Title: ABCA8 – ATP binding cassette subfamily A member 8, Macaca fascicularis [A0A2K5WU12]

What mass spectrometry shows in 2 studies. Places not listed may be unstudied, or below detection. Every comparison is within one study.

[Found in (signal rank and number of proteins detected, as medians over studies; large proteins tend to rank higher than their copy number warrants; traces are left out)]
liver [#1300 of 4300 (1 study)]
cerebral cortex [#2000 of 5300 (1 study)]
spinal cord [#2000 of 5200 (1 study)]